## Trypanosoma cruzi C4B63_17g25, Profilin

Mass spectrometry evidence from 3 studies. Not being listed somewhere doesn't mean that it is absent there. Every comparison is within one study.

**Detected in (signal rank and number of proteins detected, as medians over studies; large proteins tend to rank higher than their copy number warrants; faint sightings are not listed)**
• cultured cells — #590 of 3200 (1 study)
• trypomastigotes — #710 of 2300 (1 study)
• cultured cells (Trypanosoma cruzi with Rattus norvegicus) — #880 of 3100 (1 study)

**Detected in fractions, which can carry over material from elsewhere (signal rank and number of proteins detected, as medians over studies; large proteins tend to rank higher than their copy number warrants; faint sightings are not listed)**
• cultured cells, soluble fraction — #560 of 2000 (1 study)

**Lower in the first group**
• Trypanosoma cruzi Sylvio X10 amastigotes purified from infected H9-C2 cardiomyocyte cultures vs Trypanosoma cruzi Sylvio X10 epimastigotes from axenic culture | amastigotes vs epimastigotes | 1.5x (n=4)
• Trypanosoma cruzi Sylvio X10 cell culture-derived trypomastigotes from infected H9-C2 cardiomyocyte cultures vs Trypanosoma cruzi Sylvio X10 epimastigotes from axenic culture | cell-derived trypomastigotes vs epimastigotes | 1.7x (n=4)